# Bovine blastocysts versus 8–12 cell embryos developed in vivo: protein changes (rows 1–219 of 439)

Whole cattle embryos flushed from superovulated Holstein donors were compared at the blastocyst stage and at the 8–12 cell stage. The 8–12 cell stage coincides with major embryonic genome activation, while the blastocyst has a fluid-filled cavity and two lineages: trophectoderm and inner cell mass. Earlier embryos are recovered from the oviduct and blastocysts from the uterus.

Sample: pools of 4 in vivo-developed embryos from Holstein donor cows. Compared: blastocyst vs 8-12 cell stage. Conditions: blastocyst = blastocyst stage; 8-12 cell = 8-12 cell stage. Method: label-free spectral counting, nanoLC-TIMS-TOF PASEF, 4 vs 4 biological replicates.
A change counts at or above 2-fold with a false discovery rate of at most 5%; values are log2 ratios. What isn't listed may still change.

Of 2679 proteins tested, 323 were higher and 116 lower in “blastocyst” than in “8-12 cell”.

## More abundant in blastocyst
{"symbol": "AHNAK", "protein_name": "AHNAK nucleoprotein", "log2_ratio": "+6.0", "same_direction_in": "4/4", "q": 0.004}
{"symbol": "LRPPRC", "protein_name": "Leucine rich pentatricopeptide repeat containing", "log2_ratio": "+5.3", "same_direction_in": "4/4", "q": 0.0002}
{"symbol": "KRT8", "protein_name": "Keratin, type II cytoskeletal 8", "log2_ratio": "+5.3", "same_direction_in": "4/4", "q": 0.003}
{"symbol": "EPPK1", "protein_name": "Uncharacterized protein", "log2_ratio": "+5.2", "same_direction_in": "4/4", "q": 0.001}
{"symbol": "FN1", "protein_name": "Fibronectin", "log2_ratio": "+4.8", "same_direction_in": "4/4", "q": 0.005}
{"symbol": "ILF3", "protein_name": "Interleukin enhancer binding factor 3", "log2_ratio": "+4.6", "same_direction_in": "4/4", "q": "8e-05"}
{"symbol": "DHX9", "protein_name": "ATP-dependent RNA helicase A", "log2_ratio": "+4.5", "same_direction_in": "4/4", "q": 0.0002}
{"symbol": "FLNC", "protein_name": "Filamin C", "log2_ratio": "+4.4", "same_direction_in": "4/4", "q": 0.001}
{"symbol": "LAP3", "protein_name": "Cytosol aminopeptidase", "log2_ratio": "+4.4", "same_direction_in": "4/4", "q": 0.0005}
{"symbol": "LASP1", "protein_name": "LIM and SH3 domain protein 1", "log2_ratio": "+4.3", "same_direction_in": "4/4", "q": 0.002}
{"symbol": "CKB", "protein_name": "Creatine kinase B-type", "log2_ratio": "+4.3", "same_direction_in": "4/4", "q": 0.005}
{"symbol": "MATR3", "protein_name": "Uncharacterized protein", "log2_ratio": "+4.3", "same_direction_in": "4/4", "q": 0.0005}
{"symbol": "KRT18", "protein_name": "Keratin 18", "log2_ratio": "+4.2", "same_direction_in": "4/4", "q": 0.0002}
{"symbol": "TAGLN2", "protein_name": "Transgelin-2", "log2_ratio": "+4.1", "same_direction_in": "4/4", "q": 0.005}
{"symbol": "LOC615989", "protein_name": "Protein FAM151A", "log2_ratio": "+4.1", "same_direction_in": "4/4", "q": 0.004}
{"symbol": "RPS3A", "protein_name": "Small ribosomal subunit protein eS1", "log2_ratio": "+4.1", "same_direction_in": "4/4", "q": 0.004}
{"symbol": "TKT", "protein_name": "Transketolase", "log2_ratio": "+4.0", "same_direction_in": "4/4", "q": 0.002}
{"symbol": "GM2A", "protein_name": "GM2 ganglioside activator", "log2_ratio": "+3.9", "same_direction_in": "4/4", "q": 0.002}
{"symbol": "CAPG", "protein_name": "Macrophage-capping protein", "log2_ratio": "+3.9", "same_direction_in": "4/4", "q": 0.004}
{"symbol": "HNRNPAB", "protein_name": "Heterogeneous nuclear ribonucleoprotein A/B", "log2_ratio": "+3.8", "same_direction_in": "4/4", "q": 0.0008}
{"symbol": "HNRNPM", "protein_name": "Heterogeneous nuclear ribonucleoprotein M", "log2_ratio": "+3.8", "same_direction_in": "4/4", "q": 0.0006}
{"symbol": "ANPEP", "protein_name": "Aminopeptidase N", "log2_ratio": "+3.8", "same_direction_in": "4/4", "q": 0.002}
{"symbol": "SNRNP200", "protein_name": "Small nuclear ribonucleoprotein U5 subunit 200", "log2_ratio": "+3.8", "same_direction_in": "4/4", "q": 0.002}
{"symbol": "NUDC", "protein_name": "Nuclear migration protein nudC", "log2_ratio": "+3.8", "same_direction_in": "4/4", "q": 0.005}
{"symbol": "SUPT5H", "protein_name": "Transcription elongation factor SPT5", "log2_ratio": "+3.8", "same_direction_in": "4/4", "q": 0.0008}
{"symbol": "SFPQ", "protein_name": "Splicing factor proline and glutamine rich", "log2_ratio": "+3.8", "same_direction_in": "4/4", "q": 0.0009}
{"symbol": "RPS21", "protein_name": "Small ribosomal subunit protein eS21", "log2_ratio": "+3.8", "same_direction_in": "4/4", "q": 0.001}
{"symbol": "TOP2A", "protein_name": "DNA topoisomerase 2", "log2_ratio": "+3.8", "same_direction_in": "4/4", "q": 0.002}
{"symbol": "FLNB", "protein_name": "Filamin B", "log2_ratio": "+3.7", "same_direction_in": "4/4", "q": "4e-05"}
{"symbol": "PLIN3", "protein_name": "Perilipin", "log2_ratio": "+3.7", "same_direction_in": "4/4", "q": 0.008}
{"symbol": "OAT", "protein_name": "Ornithine aminotransferase, mitochondrial", "log2_ratio": "+3.7", "same_direction_in": "4/4", "q": 0.001}
{"symbol": "PDLIM1", "protein_name": "PDZ and LIM domain protein 1", "log2_ratio": "+3.7", "same_direction_in": "4/4", "q": 0.002}
{"symbol": "SRSF1", "protein_name": "Serine/arginine-rich splicing factor 1", "log2_ratio": "+3.6", "same_direction_in": "4/4", "q": 0.004}
{"symbol": "SSB", "protein_name": "Lupus La protein homolog", "log2_ratio": "+3.6", "same_direction_in": "4/4", "q": 0.005}
{"symbol": "LGALS7", "protein_name": "Galectin", "log2_ratio": "+3.6", "same_direction_in": "4/4", "q": 0.001}
{"symbol": "RRBP1", "protein_name": "Ribosome binding protein 1", "log2_ratio": "+3.6", "same_direction_in": "4/4", "q": "9e-05"}
{"symbol": "G3BP1", "protein_name": "Ras GTPase-activating protein-binding protein 1", "log2_ratio": "+3.6", "same_direction_in": "4/4", "q": 0.003}
{"symbol": "SERPINA5", "protein_name": "Plasma serine protease inhibitor", "log2_ratio": "+3.6", "same_direction_in": "4/4", "q": 0.004}
{"symbol": "SAE1", "protein_name": "SUMO-activating enzyme subunit 1", "log2_ratio": "+3.6", "same_direction_in": "4/4", "q": 0.002}
{"symbol": "MSH2", "protein_name": "DNA mismatch repair protein Msh2", "log2_ratio": "+3.6", "same_direction_in": "4/4", "q": 0.001}
{"symbol": "CFDP2", "protein_name": "Craniofacial development protein 2", "log2_ratio": "+3.6", "same_direction_in": "4/4", "q": 0.001}
{"symbol": "GALM", "protein_name": "Galactose mutarotase", "log2_ratio": "+3.6", "same_direction_in": "4/4", "q": 0.002}
{"symbol": "FASN", "protein_name": "3-hydroxyacyl-[acyl-carrier-protein] dehydratase", "log2_ratio": "+3.5", "same_direction_in": "4/4", "q": 0.009}
{"symbol": "SLC34A2", "protein_name": "Sodium-dependent phosphate transport protein 2B", "log2_ratio": "+3.5", "same_direction_in": "4/4", "q": 0.003}
{"symbol": "EIF3L", "protein_name": "Eukaryotic translation initiation factor 3 subunit L", "log2_ratio": "+3.5", "same_direction_in": "4/4", "q": 0.002}
{"symbol": "SF3B1", "protein_name": "Splicing factor 3b subunit 1", "log2_ratio": "+3.4", "same_direction_in": "4/4", "q": 0.002}
{"symbol": "SNX1/SNX2", "protein_name": "Sorting nexin-1", "log2_ratio": "+3.4", "same_direction_in": "4/4", "q": 0.002}
{"symbol": "U2AF2", "protein_name": "U2 snRNP auxiliary factor large subunit", "log2_ratio": "+3.4", "same_direction_in": "4/4", "q": 0.002}
{"symbol": "RBM39", "protein_name": "RNA binding motif protein 39", "log2_ratio": "+3.4", "same_direction_in": "4/4", "q": 0.005}
{"symbol": "PRPF8", "protein_name": "PRPF8 protein", "log2_ratio": "+3.4", "same_direction_in": "4/4", "q": 0.003}
{"symbol": "AMT", "protein_name": "Aminomethyltransferase, mitochondrial", "log2_ratio": "+3.4", "same_direction_in": "4/4", "q": 0.003}
{"symbol": "EIF5", "protein_name": "Eukaryotic translation initiation factor 5", "log2_ratio": "+3.4", "same_direction_in": "4/4", "q": 0.003}
{"symbol": "EIF4A3", "protein_name": "Eukaryotic initiation factor 4A-III", "log2_ratio": "+3.4", "same_direction_in": "4/4", "q": 0.002}
{"symbol": "GPLD1", "protein_name": "Phosphatidylinositol-glycan-specific phospholipase D", "log2_ratio": "+3.3", "same_direction_in": "4/4", "q": 0.005}
{"symbol": "EIF3D", "protein_name": "Eukaryotic translation initiation factor 3 subunit D", "log2_ratio": "+3.3", "same_direction_in": "4/4", "q": 0.003}
{"symbol": "PSME3", "protein_name": "Proteasome activator subunit 3", "log2_ratio": "+3.3", "same_direction_in": "4/4", "q": 0.003}
{"symbol": "SARS1", "protein_name": "Serine--tRNA ligase, cytoplasmic", "log2_ratio": "+3.3", "same_direction_in": "4/4", "q": 0.005}
{"symbol": "PTBP1", "protein_name": "Polypyrimidine tract-binding protein 1", "log2_ratio": "+3.2", "same_direction_in": "4/4", "q": 0.0008}
{"symbol": "SCPEP1", "protein_name": "Carboxypeptidase", "log2_ratio": "+3.2", "same_direction_in": "4/4", "q": 0.006}
{"symbol": "PDXK", "protein_name": "Pyridoxal kinase", "log2_ratio": "+3.2", "same_direction_in": "4/4", "q": 0.01}
{"symbol": "LMNB1", "protein_name": "Lamin B1", "log2_ratio": "+3.2", "same_direction_in": "4/4", "q": 0.001}
{"symbol": "HEBP1", "protein_name": "Heme-binding protein 1", "log2_ratio": "+3.2", "same_direction_in": "4/4", "q": 0.004}
{"symbol": "OPTN", "protein_name": "Optineurin", "log2_ratio": "+3.2", "same_direction_in": "4/4", "q": 0.004}
{"symbol": "RPS2", "protein_name": "Small ribosomal subunit protein uS5", "log2_ratio": "+3.1", "same_direction_in": "4/4", "q": 0.004}
{"symbol": "PABPC1", "protein_name": "Polyadenylate-binding protein 1", "log2_ratio": "+3.1", "same_direction_in": "4/4", "q": 0.001}
{"symbol": "SF3A1", "protein_name": "Splicing factor 3A subunit 1", "log2_ratio": "+3.1", "same_direction_in": "4/4", "q": 0.005}
{"symbol": "MCM2", "protein_name": "DNA replication licensing factor MCM2", "log2_ratio": "+3.1", "same_direction_in": "4/4", "q": 0.003}
{"symbol": "NUMA1", "protein_name": "Nuclear mitotic apparatus protein 1", "log2_ratio": "+3.1", "same_direction_in": "4/4", "q": 0.01}
{"symbol": "MYH9", "protein_name": "Myosin heavy chain 9", "log2_ratio": "+3.1", "same_direction_in": "4/4", "q": 0.0006}

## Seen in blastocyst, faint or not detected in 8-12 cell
{"gene_name": "LRP2", "protein_name": "LDL receptor related protein 2", "replicates_detected": "4/4"}
{"gene_name": "AKAP12", "protein_name": "A-kinase anchoring protein 12", "replicates_detected": "4/4"}
{"gene_name": "ENPEP", "protein_name": "Glutamyl aminopeptidase", "replicates_detected": "4/4"}
{"gene_name": "PC", "protein_name": "Pyruvate carboxylase, mitochondrial", "replicates_detected": "4/4"}
{"gene_name": "LOC528262", "protein_name": "Alkaline phosphatase", "replicates_detected": "4/4"}
{"gene_name": "LOC516378", "protein_name": "Alkaline phosphatase", "replicates_detected": "4/4"}
{"gene_name": "SND1", "protein_name": "Staphylococcal nuclease domain-containing protein 1", "replicates_detected": "4/4"}
{"gene_name": "HK2", "protein_name": "Hexokinase", "replicates_detected": "4/4"}
{"gene_name": "IGF2BP1", "protein_name": "IGF-II mRNA-binding protein 1", "replicates_detected": "4/4"}
{"gene_name": "MYBBP1A", "protein_name": "MYB binding protein 1a", "replicates_detected": "4/4"}
{"gene_name": "MTHFD1L", "protein_name": "Monofunctional C1-tetrahydrofolate synthase, mitochondrial", "replicates_detected": "4/4"}
{"gene_name": "DDX21", "protein_name": "RNA helicase", "replicates_detected": "4/4"}
{"gene_name": "DDX5", "protein_name": "DEAD box protein 5", "replicates_detected": "4/4"}
{"gene_name": "MOV10", "protein_name": "Putative helicase MOV-10", "replicates_detected": "4/4"}
{"gene_name": "HNRNPR", "protein_name": "Heterogeneous nuclear ribonucleoprotein R", "replicates_detected": "4/4"}
{"gene_name": "AARS1", "protein_name": "Alanine--tRNA ligase", "replicates_detected": "4/4"}
{"gene_name": "TPM4", "protein_name": "Tropomyosin 4", "replicates_detected": "3/4"}
{"gene_name": "EFTUD2", "protein_name": "116 kDa U5 small nuclear ribonucleoprotein component", "replicates_detected": "4/4"}
{"gene_name": "CLIP1", "protein_name": "CAP-Gly domain containing linker protein 1", "replicates_detected": "4/4"}
{"gene_name": "UBA2", "protein_name": "SUMO-activating enzyme subunit 2", "replicates_detected": "4/4"}
{"gene_name": "NOP56", "protein_name": "Nucleolar protein 56", "replicates_detected": "4/4"}
{"gene_name": "MSH6", "protein_name": "DNA mismatch repair protein", "replicates_detected": "4/4"}
{"gene_name": "CAPRIN1", "protein_name": "Caprin-1", "replicates_detected": "4/4"}
{"gene_name": "RANBP2", "protein_name": "E3 SUMO-protein ligase RanBP2", "replicates_detected": "4/4"}
{"gene_name": "GPD1L", "protein_name": "Glycerol-3-phosphate dehydrogenase", "replicates_detected": "4/4"}
{"gene_name": "HNRNPUL2", "protein_name": "Uncharacterized protein", "replicates_detected": "4/4"}
{"gene_name": "XPNPEP2", "protein_name": "X-prolyl aminopeptidase 2", "replicates_detected": "4/4"}
{"gene_name": "ANP32B", "protein_name": "Acidic leucine-rich nuclear phosphoprotein 32 family member B", "replicates_detected": "4/4"}
{"gene_name": "HMGB1", "protein_name": "High mobility group protein B1", "replicates_detected": "4/4"}
{"gene_name": "CPNE3", "protein_name": "CPNE3 protein", "replicates_detected": "4/4"}
{"gene_name": "SUPT16H", "protein_name": "FACT complex subunit", "replicates_detected": "4/4"}
{"gene_name": "FUBP1", "protein_name": "Far upstream element binding protein 1", "replicates_detected": "4/4"}
{"gene_name": "ASL", "protein_name": "Argininosuccinate lyase", "replicates_detected": "4/4"}
{"gene_name": "USP48", "protein_name": "Ubiquitinyl hydrolase 1", "replicates_detected": "4/4"}
{"gene_name": "NOP2", "protein_name": "NOP2 nucleolar protein", "replicates_detected": "4/4"}
{"gene_name": "RCC1", "protein_name": "Regulator of chromosome condensation 1", "replicates_detected": "4/4"}
{"gene_name": "NOP58", "protein_name": "NOP58 ribonucleoprotein", "replicates_detected": "4/4"}
{"gene_name": "GPCPD1", "protein_name": "Glycerophosphocholine phosphodiesterase 1", "replicates_detected": "4/4"}
{"gene_name": "RPS5", "protein_name": "Small ribosomal subunit protein uS7", "replicates_detected": "4/4"}
{"gene_name": "DHX15", "protein_name": "RNA helicase", "replicates_detected": "4/4"}
{"gene_name": "TJP2", "protein_name": "Tight junction protein 2", "replicates_detected": "4/4"}
{"gene_name": "MATN4", "protein_name": "Matrilin 4", "replicates_detected": "4/4"}
{"gene_name": "RSL1D1", "protein_name": "Ribosomal L1 domain-containing protein 1", "replicates_detected": "4/4"}
{"gene_name": "RIF1", "protein_name": "Replication timing regulatory factor 1", "replicates_detected": "4/4"}
{"gene_name": "CCAR2", "protein_name": "Cell cycle and apoptosis regulator 2", "replicates_detected": "4/4"}
{"gene_name": "DSG2", "protein_name": "Desmoglein 2", "replicates_detected": "4/4"}
{"gene_name": "BAIAP2", "protein_name": "BAR/IMD domain-containing adapter protein 2", "replicates_detected": "4/4"}
{"gene_name": "ATP6V1H", "protein_name": "V-type proton ATPase subunit H", "replicates_detected": "4/4"}
{"gene_name": "SUN2", "protein_name": "Sad1 and UNC84 domain containing 2", "replicates_detected": "4/4"}
{"gene_name": "CALD1", "protein_name": "Non-muscle caldesmon", "replicates_detected": "4/4"}
{"gene_name": "FSCN1", "protein_name": "Fascin", "replicates_detected": "4/4"}
{"gene_name": "NMT1", "protein_name": "Glycylpeptide N-tetradecanoyltransferase 1", "replicates_detected": "4/4"}
{"gene_name": "PKP2", "protein_name": "Plakophilin 2", "replicates_detected": "4/4"}
{"gene_name": "SLC1A1", "protein_name": "Excitatory amino acid transporter 3", "replicates_detected": "4/4"}
{"gene_name": "GPRC5C", "protein_name": "G-protein coupled receptor family C group 5 member C", "replicates_detected": "4/4"}
{"gene_name": "VNN2", "protein_name": "Vanin 2", "replicates_detected": "4/4"}
{"gene_name": "MYO1D", "protein_name": "Unconventional myosin-Id", "replicates_detected": "4/4"}
{"gene_name": "CBX3", "protein_name": "CBX3 protein", "replicates_detected": "4/4"}
{"gene_name": "APEX1", "protein_name": "DNA repair nuclease/redox regulator APEX1", "replicates_detected": "4/4"}
{"gene_name": "THRAP3", "protein_name": "Thyroid hormone receptor associated protein 3", "replicates_detected": "4/4"}
{"gene_name": "CPSF6", "protein_name": "Cleavage and polyadenylation specificity factor subunit 6", "replicates_detected": "4/4"}
{"gene_name": "PUF60", "protein_name": "Poly(U)-binding-splicing factor PUF60", "replicates_detected": "4/4"}
{"gene_name": "GNMT", "protein_name": "Glycine N-methyltransferase", "replicates_detected": "4/4"}
{"gene_name": "F1N533", "protein_name": "RNA helicase", "replicates_detected": "4/4"}
{"gene_name": "SRRT", "protein_name": "Serrate RNA effector molecule homolog", "replicates_detected": "4/4"}
{"gene_name": "CSRP2", "protein_name": "Cysteine and glycine-rich protein 2", "replicates_detected": "4/4"}
{"gene_name": "GLDC", "protein_name": "Glycine cleavage system P protein", "replicates_detected": "4/4"}
{"gene_name": "DDX27", "protein_name": "Probable ATP-dependent RNA helicase DDX27", "replicates_detected": "4/4"}

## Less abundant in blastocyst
{"gene_name": "UGGT2", "protein": "UDP-glucose glycoprotein glucosyltransferase 2", "log2_ratio": -5.0, "same_direction_in": "4/4", "q": "5e-05"}
{"gene_name": "PALM3", "protein": "Paralemmin 3", "log2_ratio": -4.4, "same_direction_in": "4/4", "q": 0.0003}
{"gene_name": "TACC3", "protein": "TACC3 protein", "log2_ratio": -3.8, "same_direction_in": "4/4", "q": 0.004}
{"gene_name": "RAB6B", "protein": "Ras-related protein Rab-6B", "log2_ratio": -3.7, "same_direction_in": "4/4", "q": 0.003}
{"gene_name": "GPC1", "protein": "Glypican-1", "log2_ratio": -3.5, "same_direction_in": "4/4", "q": 0.0002}
{"gene_name": "ATP6V0A1", "protein": "V-type proton ATPase 116 kDa subunit a 1", "log2_ratio": -3.3, "same_direction_in": "4/4", "q": 0.004}
{"gene_name": "CLGN", "protein": "Calmegin", "log2_ratio": -3.3, "same_direction_in": "4/4", "q": 0.003}
{"gene_name": "UTS2B", "protein": "Urotensin 2B", "log2_ratio": -3.2, "same_direction_in": "4/4", "q": 0.002}
{"gene_name": "SLC30A9", "protein": "Solute carrier family 30 member 9", "log2_ratio": -3.2, "same_direction_in": "4/4", "q": 0.004}
{"gene_name": "ATP2C1", "protein": "Calcium-transporting ATPase type 2C member 1", "log2_ratio": -3.1, "same_direction_in": "4/4", "q": 0.004}
{"gene_name": "TMEM43", "protein": "Transmembrane protein 43", "log2_ratio": -3.1, "same_direction_in": "4/4", "q": 0.0005}
{"gene_name": "VAMP7", "protein": "Vesicle-associated membrane protein 7", "log2_ratio": -3.0, "same_direction_in": "4/4", "q": 0.006}
{"gene_name": "HMOX2", "protein": "Heme oxygenase (biliverdin-producing)", "log2_ratio": -3.0, "same_direction_in": "4/4", "q": 0.002}
{"gene_name": "TAX1BP1", "protein": "Tax1-binding protein 1 homolog", "log2_ratio": -2.9, "same_direction_in": "4/4", "q": 0.004}
{"gene_name": "ACSL5", "protein": "Acyl-CoA synthetase long-chain family member 5", "log2_ratio": -2.8, "same_direction_in": "4/4", "q": 0.001}
{"gene_name": "AGRN", "protein": "Agrin", "log2_ratio": -2.8, "same_direction_in": "4/4", "q": 0.006}
{"gene_name": "SPTBN1", "protein": "Spectrin beta chain", "log2_ratio": -2.8, "same_direction_in": "4/4", "q": 0.02}
{"gene_name": "ITPR1", "protein": "Inositol 1,4,5-trisphosphate receptor type 1", "log2_ratio": -2.7, "same_direction_in": "4/4", "q": 0.007}
{"gene_name": "COCH", "protein": "Cochlin", "log2_ratio": -2.7, "same_direction_in": "4/4", "q": 0.02}
{"gene_name": "MYO5B", "protein": "Myosin VB", "log2_ratio": -2.7, "same_direction_in": "4/4", "q": 0.001}
{"gene_name": "TMEM106A", "protein": "Transmembrane protein 106A", "log2_ratio": -2.6, "same_direction_in": "4/4", "q": 0.01}
{"gene_name": "FMNL2", "protein": "Formin-like protein 2", "log2_ratio": -2.6, "same_direction_in": "4/4", "q": 0.01}
{"gene_name": "E1B9B3", "protein": "Bcl-2-like protein 10", "log2_ratio": -2.5, "same_direction_in": "4/4", "q": 0.02}
{"gene_name": "SLC25A31", "protein": "ADP/ATP translocase 4", "log2_ratio": -2.5, "same_direction_in": "4/4", "q": 0.02}
{"gene_name": "NDC1", "protein": "Nucleoporin NDC1", "log2_ratio": -2.5, "same_direction_in": "4/4", "q": 0.003}
{"gene_name": "TMED3", "protein": "Transmembrane p24 trafficking protein 3", "log2_ratio": -2.5, "same_direction_in": "4/4", "q": 0.01}
{"gene_name": "TXNDC5", "protein": "Uncharacterized protein", "log2_ratio": -2.4, "same_direction_in": "4/4", "q": 0.01}
{"gene_name": "AAAS", "protein": "Aladin WD repeat nucleoporin", "log2_ratio": -2.3, "same_direction_in": "4/4", "q": 0.04}
{"gene_name": "MGC152281", "protein": "Uncharacterized protein", "log2_ratio": -2.3, "same_direction_in": "4/4", "q": 0.02}
{"gene_name": "OSBPL1A", "protein": "Oxysterol-binding protein", "log2_ratio": -2.3, "same_direction_in": "4/4", "q": 0.02}
{"gene_name": "APMAP", "protein": "Adipocyte plasma membrane-associated protein", "log2_ratio": -2.3, "same_direction_in": "4/4", "q": 0.002}
{"gene_name": "PIWIL3", "protein": "PIWIL3", "log2_ratio": -2.2, "same_direction_in": "4/4", "q": 0.005}
{"gene_name": "YBX2", "protein": "Y-box binding protein 2", "log2_ratio": -2.2, "same_direction_in": "4/4", "q": 0.009}
{"gene_name": "RAB21", "protein": "Ras-related protein Rab-21", "log2_ratio": -2.2, "same_direction_in": "4/4", "q": 0.03}
{"gene_name": "ESYT1", "protein": "Extended synaptotagmin 1", "log2_ratio": -2.1, "same_direction_in": "4/4", "q": 0.002}
{"gene_name": "DNAJC3", "protein": "DnaJ homolog subfamily C member 3", "log2_ratio": -2.1, "same_direction_in": "4/4", "q": 0.009}
{"gene_name": "ADAMTS5", "protein": "A disintegrin and metalloproteinase with thrombospondin motifs 5", "log2_ratio": -2.1, "same_direction_in": "4/4", "q": 0.03}
{"gene_name": "ERLIN2", "protein": "Erlin-2", "log2_ratio": -2.1, "same_direction_in": "4/4", "q": 0.005}
{"gene_name": "FAM3C", "protein": "Protein FAM3C", "log2_ratio": -2.1, "same_direction_in": "4/4", "q": 0.04}
{"gene_name": "PDIA4", "protein": "Protein disulfide-isomerase A4", "log2_ratio": -2.1, "same_direction_in": "4/4", "q": 0.0008}
{"gene_name": "GAS6", "protein": "Growth arrest specific 6", "log2_ratio": -2.1, "same_direction_in": "4/4", "q": 0.005}
{"gene_name": "POR", "protein": "NADPH--cytochrome P450 reductase", "log2_ratio": -2.1, "same_direction_in": "4/4", "q": 0.02}
{"gene_name": "SACM1L", "protein": "Phosphatidylinositol-3-phosphatase SAC1", "log2_ratio": -2.0, "same_direction_in": "4/4", "q": 0.007}
{"gene_name": "RAB1A", "protein": "RAB1A, member RAS oncogene family", "log2_ratio": -2.0, "same_direction_in": "4/4", "q": 0.007}
{"gene_name": "ARL8B", "protein": "ADP-ribosylation factor-like protein 8B", "log2_ratio": -2.0, "same_direction_in": "4/4", "q": 0.04}
{"gene_name": "ACCSL", "protein": "Aminotran_1_2 domain-containing protein", "log2_ratio": -2.0, "same_direction_in": "4/4", "q": 0.0006}
{"gene_name": "PDIA5", "protein": "Protein disulfide-isomerase A5", "log2_ratio": -2.0, "same_direction_in": "4/4", "q": 0.007}
{"gene_name": "ITGB4", "protein": "Integrin beta", "log2_ratio": -1.9, "same_direction_in": "4/4", "q": 0.02}
{"gene_name": "ALDH3A2", "protein": "Aldehyde dehydrogenase 3 family member A2", "log2_ratio": -1.9, "same_direction_in": "4/4", "q": 0.04}
{"gene_name": "PPIB", "protein": "Peptidyl-prolyl cis-trans isomerase B", "log2_ratio": -1.9, "same_direction_in": "4/4", "q": 0.008}
{"gene_name": "CYB5A", "protein": "Cytochrome b5", "log2_ratio": -1.9, "same_direction_in": "4/4", "q": 0.006}
{"gene_name": "CYB5R3", "protein": "NADH-cytochrome b5 reductase 3", "log2_ratio": -1.8, "same_direction_in": "4/4", "q": 0.009}
{"gene_name": "CCDC134", "protein": "Coiled-coil domain containing 134", "log2_ratio": -1.8, "same_direction_in": "4/4", "q": 0.04}
{"gene_name": "LOC515570", "protein": "SpaA domain-containing protein", "log2_ratio": -1.8, "same_direction_in": "4/4", "q": 0.003}
{"gene_name": "BTD", "protein": "Biotinidase", "log2_ratio": -1.8, "same_direction_in": "4/4", "q": 0.02}
{"gene_name": "NUCB1", "protein": "Nucleobindin-1", "log2_ratio": -1.8, "same_direction_in": "4/4", "q": 0.04}
{"gene_name": "HSD17B12", "protein": "LOC789567 protein", "log2_ratio": -1.8, "same_direction_in": "4/4", "q": 0.04}
{"gene_name": "LMAN2", "protein": "LMAN2 protein", "log2_ratio": -1.8, "same_direction_in": "4/4", "q": 0.009}
{"gene_name": "TMX2", "protein": "Thioredoxin-related transmembrane protein 2", "log2_ratio": -1.8, "same_direction_in": "4/4", "q": 0.006}
{"gene_name": "SQOR", "protein": "Pyr_redox_2 domain-containing protein", "log2_ratio": -1.8, "same_direction_in": "4/4", "q": 0.005}
{"gene_name": "DNAJA4", "protein": "DnaJ heat shock protein family (Hsp40) member A4", "log2_ratio": -1.6, "same_direction_in": "4/4", "q": 0.05}
{"gene_name": "RAB9A", "protein": "RAB9A, member RAS oncogene family", "log2_ratio": -1.6, "same_direction_in": "4/4", "q": 0.01}
{"gene_name": "HYOU1", "protein": "Hypoxia up-regulated 1", "log2_ratio": -1.6, "same_direction_in": "4/4", "q": 0.003}
{"gene_name": "LAMTOR5", "protein": "Ragulator complex protein LAMTOR5", "log2_ratio": -1.6, "same_direction_in": "4/4", "q": 0.01}
{"gene_name": "TMX1", "protein": "Thioredoxin-related transmembrane protein 1", "log2_ratio": -1.6, "same_direction_in": "4/4", "q": 0.03}
{"gene_name": "RAB2A", "protein": "RAB2A, member RAS oncogene family", "log2_ratio": -1.6, "same_direction_in": "4/4", "q": 0.003}
{"gene_name": "FLOT2", "protein": "Flotillin-2", "log2_ratio": -1.5, "same_direction_in": "4/4", "q": 0.04}
{"gene_name": "CKAP5", "protein": "Cytoskeleton associated protein 5", "log2_ratio": -1.5, "same_direction_in": "4/4", "q": 0.01}

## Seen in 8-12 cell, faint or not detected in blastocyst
{"symbol": "KPNA7", "protein": "Importin subunit alpha-8", "replicates_detected": "4/4"}
{"symbol": "CCNI2", "protein": "Cyclin I family member 2", "replicates_detected": "4/4"}
{"symbol": "MICAL2", "protein": "[F-actin]-monooxygenase MICAL2", "replicates_detected": "4/4"}
{"symbol": "GHDC", "protein": "GH3 domain containing", "replicates_detected": "4/4"}
{"symbol": "TIMP3", "protein": "Metalloproteinase inhibitor 3", "replicates_detected": "4/4"}
{"symbol": "RAB3D", "protein": "Ras-related protein Rab-3", "replicates_detected": "4/4"}
{"symbol": "SOD3", "protein": "Superoxide dismutase", "replicates_detected": "4/4"}
{"symbol": "TMEM205", "protein": "Transmembrane protein 205", "replicates_detected": "4/4"}
{"symbol": "AKAP1", "protein": "A-kinase anchoring protein 1", "replicates_detected": "4/4"}
{"symbol": "LNPK", "protein": "Endoplasmic reticulum junction formation protein lunapark", "replicates_detected": "4/4"}
{"symbol": "RAB27A", "protein": "Small monomeric GTPase", "replicates_detected": "4/4"}
{"symbol": "ATP11C", "protein": "Phospholipid-transporting ATPase", "replicates_detected": "4/4"}
{"symbol": "FER", "protein": "Tyrosine-protein kinase", "replicates_detected": "4/4"}
{"symbol": "LOC508073", "protein": "MAGE domain-containing protein", "replicates_detected": "4/4"}

Blastocysts gain epithelial and adhesion proteins such as keratins 8 and 18, fibronectin, filamins, LASP1 and AHNAK, along with many splicing factors, helicases and ribosomal proteins. Proteins that decline include ER and Golgi residents such as UGGT2, calmegin and PDIA4. Plasma-type proteins like plasminogen, fibrinogen and complement factor D, detected only in the 8–12 cell embryos, most likely reflect oviductal fluid retained on the zona; blastocyst sires and donors also partly differed from those of earlier stages.